**Macaca fascicularis NCAM1 Neural cell adhesion molecule 1**

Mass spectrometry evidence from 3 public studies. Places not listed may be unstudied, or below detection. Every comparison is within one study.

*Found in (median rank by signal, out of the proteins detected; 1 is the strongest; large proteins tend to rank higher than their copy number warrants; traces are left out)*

  cerebral cortex  #51 of 5300 (1 study)
  spinal cord  #90 of 5200 (1 study)
  cerebrospinal fluid  #78 of 640 (1 study)

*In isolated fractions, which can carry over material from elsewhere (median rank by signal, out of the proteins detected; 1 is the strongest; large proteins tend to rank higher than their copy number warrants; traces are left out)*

  cerebral cortex, synaptosomes  #66 of 7900 (1 study)